# Nxpe2 – NXPE family member 2, Mus musculus [Q3U095]

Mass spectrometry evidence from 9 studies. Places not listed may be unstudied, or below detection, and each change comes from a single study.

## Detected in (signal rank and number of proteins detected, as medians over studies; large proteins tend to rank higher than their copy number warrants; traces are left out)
colon epithelium (Mus musculus with Citrobacter rodentium) — #3000 of 6300 (1 study)
proximal colon — #3500 of 5900 (1 study)
colon epithelial cells — #3700 of 6200 (2 studies, 2700 to 4800)
intestinal epithelial cells — #4100 of 7300 (1 study)
large intestine — #4400 of 7300 (1 study)
colon — #5200 of 9400 (2 studies, 5100 to 5300)

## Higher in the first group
intestinal epithelial cells isolated from the colon of mice; wild-type Citrobacter rodentium infection vs uninfected: 1.3-fold (n=2)

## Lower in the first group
EpCAM+ colonic epithelial cells sorted from distal colon of C57BL/6 mice; wild-type C. rodentium-attached cells (6 dpi) vs uninfected: 1.5-fold (n=3)
EpCAM+ colonic epithelial cells sorted from distal colon of C57BL/6 mice; C. rodentium-attached vs non-attached cells, wild-type infection at 6 dpi: 2.3-fold (n=3)
EpCAM+ colonic epithelial cells sorted from distal colon of C57BL/6 mice; C. rodentium-attached vs non-attached cells, CRM12 infection at 6 dpi: 1.6-fold (n=3)